## Chlorocebus sabaeus Aminopeptidase (NPEPPS) [A0A0D9S3J6]

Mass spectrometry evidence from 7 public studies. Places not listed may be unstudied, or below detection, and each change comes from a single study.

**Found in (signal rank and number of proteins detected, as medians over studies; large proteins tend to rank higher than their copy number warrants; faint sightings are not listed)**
  Vero E6 cells (Chlorocebus sabaeus with Severe acute respiratory syndrome coronavirus 2); #120 of 2900 (6 studies, 88 to 720)
  Vero E6 cells; #450 of 5100 (2 studies, 80 to 830)
  COS-7 cells; #890 of 7900 (1 study)